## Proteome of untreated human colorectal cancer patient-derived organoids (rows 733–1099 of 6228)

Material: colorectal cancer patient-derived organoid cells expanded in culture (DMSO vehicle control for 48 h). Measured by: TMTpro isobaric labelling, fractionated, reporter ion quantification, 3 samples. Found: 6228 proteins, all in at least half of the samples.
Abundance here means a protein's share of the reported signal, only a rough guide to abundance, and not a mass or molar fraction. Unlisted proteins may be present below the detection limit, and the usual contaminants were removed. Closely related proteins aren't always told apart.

RBM28 — 0.034%
DIDO1 — 0.034%
ZMPSTE24 — 0.034%
GOT1 — 0.034%
PACSIN2 — 0.034%
SNX5 — 0.034%
DCTN2 — 0.034%
DDAH1 — 0.034%
SDHA — 0.034%
SRP72 — 0.034%
DEK — 0.034%
TIMM44 — 0.034%
ZNG1B — 0.034%
ABCF1 — 0.034%
PSIP1 — 0.034%
SYK — 0.034%
EIF3F — 0.034%
QPRT — 0.034%
ARHGEF16 — 0.034%
TBC1D4 — 0.034%
EPB41L1 — 0.034%
EHHADH — 0.034%
SEPTIN7 — 0.034%
UFL1 — 0.033%
ALYREF — 0.033%
PKP3 — 0.033%
DLST — 0.033%
PRXL2A — 0.033%
IPO7 — 0.033%
TOMM34 — 0.033%
YWHAB — 0.033%
KLC1 — 0.033%
GRPEL1 — 0.033%
LAP3 — 0.033%
DBNL — 0.033%
HSDL2 — 0.033%
ESYT1 — 0.033%
ASCC3 — 0.033%
RTF1 — 0.033%
LASP1 — 0.033%
PMPCB — 0.033%
ADNP — 0.033%
DCTN1 — 0.033%
ATP6V1C1 — 0.033%
SRP68 — 0.033%
REXO2 — 0.033%
PGM3 — 0.033%
NOP56 — 0.033%
GDA — 0.033%
PDS5A — 0.033%
RSL1D1 — 0.033%
MYO1E — 0.033%
CTPS2 — 0.033%
CPT1A — 0.033%
BAG2 — 0.033%
MAP7 — 0.033%
ECH1 — 0.033%
MCM7 — 0.033%
MACROH2A1 — 0.033%
HMGB1 — 0.033%
SEPTIN2 — 0.033%
SRP9 — 0.033%
SEC63 — 0.033%
KIAA1217 — 0.033%
CC2D1A — 0.033%
RBM39 — 0.032%
COG4 — 0.032%
NUCB1 — 0.032%
STT3B — 0.032%
PSPC1 — 0.032%
EIF2AK2 — 0.032%
THOC2 — 0.032%
GRHPR — 0.032%
SUB1 — 0.032%
NDUFA4 — 0.032%
VBP1 — 0.032%
CLUH — 0.032%
RRM1 — 0.032%
SFN — 0.032%
EPS8L3 — 0.032%
RAB14 — 0.032%
PFKL — 0.032%
PDCD4 — 0.032%
PSMC4 — 0.032%
NPLOC4 — 0.032%
SRRT — 0.032%
GRSF1 — 0.032%
USP15 — 0.032%
RCC2 — 0.032%
PPP1R7 — 0.032%
PSMA3 — 0.032%
PGLS — 0.032%
PFKM — 0.032%
CHMP4B — 0.032%
TMEM43 — 0.032%
CES1 — 0.032%
OGDH — 0.032%
EIF2A — 0.032%
RPL10 — 0.032%
PTBP1 — 0.031%
ABCD3 — 0.031%
NUP214 — 0.031%
RPAP3 — 0.031%
MDN1 — 0.031%
GLRX3 — 0.031%
CALU — 0.031%
MYO5B — 0.031%
IDH3A — 0.031%
EPS8L2 — 0.031%
GSS — 0.031%
MMUT — 0.031%
EPS15 — 0.031%
ARHGAP1 — 0.031%
MYO18A — 0.031%
CCDC124 — 0.031%
GNL3 — 0.031%
ARPC4 — 0.031%
HEXB — 0.031%
GPD2 — 0.031%
YKT6 — 0.031%
CORO1C — 0.031%
PMPCA — 0.031%
CTPS1 — 0.031%
SARS1 — 0.031%
DDX27 — 0.031%
POLR2B — 0.031%
FAM50A — 0.031%
SEC16A — 0.031%
SLTM — 0.031%
BIRC6 — 0.031%
ASS1 — 0.031%
CYCS — 0.031%
CARMIL1 — 0.031%
HEXA — 0.03%
RCC1 — 0.03%
BOP1 — 0.03%
INF2 — 0.03%
SKIC3 — 0.03%
SCFD1 — 0.03%
DKC1 — 0.03%
RAP1GDS1 — 0.03%
RPS6KA3 — 0.03%
KIF4A — 0.03%
CPNE1 — 0.03%
THOP1 — 0.03%
ACTR2 — 0.03%
EIF2S2 — 0.03%
SACM1L — 0.03%
ARHGDIA — 0.03%
MAPRE1 — 0.03%
SART3 — 0.03%
HMGN2 — 0.03%
MME — 0.03%
UBR5 — 0.03%
ESD — 0.03%
CCDC47 — 0.03%
DYNC1LI1 — 0.03%
ATP6V1A — 0.03%
HMGCS1 — 0.03%
MAGOHB — 0.03%
RTN4 — 0.03%
SART1 — 0.03%
CPPED1 — 0.03%
SPR — 0.03%
WFS1 — 0.03%
LMAN2 — 0.029%
ZC3H15 — 0.029%
SRPK1 — 0.029%
SLC25A5 — 0.029%
NDUFB11 — 0.029%
GLB1 — 0.029%
MARCKSL1 — 0.029%
ALDH4A1 — 0.029%
MRPS9 — 0.029%
EDC4 — 0.029%
RPL8 — 0.029%
RPL28 — 0.029%
VAPB — 0.029%
TXNRD1 — 0.029%
ERO1A — 0.029%
NUP210 — 0.029%
ALDH9A1 — 0.029%
SKIC2 — 0.029%
SAMM50 — 0.029%
UBAP2 — 0.029%
SEC24C — 0.029%
MIPEP — 0.029%
DNAAF5 — 0.029%
PBDC1 — 0.029%
PES1 — 0.029%
GALE — 0.029%
CORO1B — 0.029%
KDM3B — 0.029%
PTPN6 — 0.029%
GEMIN5 — 0.029%
TUBA4A — 0.029%
COPS2 — 0.029%
VPS26A — 0.029%
SSBP1 — 0.029%
LYAR — 0.028%
ZC3H18 — 0.028%
AP2M1 — 0.028%
CAPRIN1 — 0.028%
NME1 — 0.028%
RPL29 — 0.028%
USP47 — 0.028%
SRSF11 — 0.028%
ITPR2 — 0.028%
NDUFS3 — 0.028%
PSMD6 — 0.028%
SLC1A5 — 0.028%
PPP2R5D — 0.028%
MTA1 — 0.028%
L1RE1 — 0.028%
PNN — 0.028%
DEFA5 — 0.028%
GBF1 — 0.028%
LAD1 — 0.028%
NRDC — 0.028%
RB1 — 0.028%
SMARCC2 — 0.028%
XPO5 — 0.028%
HACD3 — 0.028%
TMT1B — 0.028%
DNAJC7 — 0.028%
DHX36 — 0.028%
PPP5C — 0.028%
IK — 0.028%
HNRNPH3 — 0.028%
FTSJ3 — 0.028%
ATP6V1E1 — 0.028%
PSMB7 — 0.027%
RBM25 — 0.027%
CBX3 — 0.027%
TRIM25 — 0.027%
ACOX1 — 0.027%
TCERG1 — 0.027%
PITPNA — 0.027%
PHGDH — 0.027%
UQCRC1 — 0.027%
HSD17B10 — 0.027%
NAP1L4 — 0.027%
NLN — 0.027%
SNX6 — 0.027%
SKP1 — 0.027%
GPA33 — 0.027%
SH3KBP1 — 0.027%
PLOD3 — 0.027%
CSNK1A1 — 0.027%
SETD3 — 0.027%
HGS — 0.027%
SNRNP70 — 0.027%
FDPS — 0.027%
FARSA — 0.027%
HMGN1 — 0.027%
APMAP — 0.027%
NCAPG — 0.027%
UBE3A — 0.027%
S100A11 — 0.027%
MTHFD1L — 0.027%
FKBP5 — 0.027%
SMARCC1 — 0.027%
ALDH3A2 — 0.027%
ASL — 0.027%
VPS13C — 0.027%
AGPS — 0.027%
ACOT9 — 0.027%
TCEA1 — 0.027%
PTGES3 — 0.026%
NACA — 0.026%
DRG1 — 0.026%
CPNE3 — 0.026%
AK1 — 0.026%
STAU1 — 0.026%
USH1C — 0.026%
ATP1B3 — 0.026%
PITPNB — 0.026%
HNRNPH2 — 0.026%
PTPN23 — 0.026%
MRPL12 — 0.026%
YLPM1 — 0.026%
NAMPT — 0.026%
GSTO1 — 0.026%
ATP5PB — 0.026%
ADSS2 — 0.026%
EXOSC10 — 0.026%
RPS12 — 0.026%
DNAJC9 — 0.026%
MSI2 — 0.026%
HNRNPA3 — 0.026%
GLG1 — 0.026%
SNAP23 — 0.026%
TRIP12 — 0.026%
USP10 — 0.026%
HKDC1 — 0.026%
DYNC1LI2 — 0.026%
AACS — 0.026%
SYMPK — 0.026%
DPM1 — 0.026%
CDC5L — 0.026%
SEC31A — 0.026%
G3BP1 — 0.026%
VPS29 — 0.026%
CLPX — 0.026%
SCRIB — 0.026%
DDX6 — 0.026%
IGF2R — 0.026%
SFXN1 — 0.026%
PSMD7 — 0.026%
SSR1 — 0.026%
RPL35 — 0.026%
PLEK2 — 0.026%
NEDD8 — 0.026%
CKMT1A — 0.026%
ACTC1 — 0.026%
FKBP3 — 0.026%
ACTL6A — 0.026%
NDUFV1 — 0.026%
SLC27A2 — 0.026%
HNRNPDL — 0.026%
MARCKS — 0.026%
GAPVD1 — 0.026%
RAB6A — 0.026%
AP1B1 — 0.026%
UCHL5 — 0.026%
UMPS — 0.026%
ARFIP1 — 0.026%
PSMA6 — 0.026%
UTP20 — 0.026%
PRPF19 — 0.025%
ACOT7 — 0.025%
PARVA — 0.025%
ACSS2 — 0.025%
PBRM1 — 0.025%
GUCY2C — 0.025%
NAA50 — 0.025%
PRP4K — 0.025%
PLXNB2 — 0.025%
SIN3A — 0.025%
SYAP1 — 0.025%
LRRFIP1 — 0.025%
CLINT1 — 0.025%
FDFT1 — 0.025%
COLGALT1 — 0.025%
PSMD4 — 0.025%
NCAPH — 0.025%
FEN1 — 0.025%
BAG6 — 0.025%
CYP2S1 — 0.025%
RAB10 — 0.025%
FKBP10 — 0.025%
TNPO1 — 0.025%
CPD — 0.025%
ARF3 — 0.025%
HK1 — 0.025%
GSTM3 — 0.025%
INPP5D — 0.025%
YWHAQ — 0.025%
SLC16A1 — 0.025%
ARPC5 — 0.025%
CDV3 — 0.025%
PLEKHA5 — 0.025%
ARFGEF2 — 0.025%
WASHC5 — 0.025%
NUDT21 — 0.025%
TGFBI — 0.025%
PRMT5 — 0.025%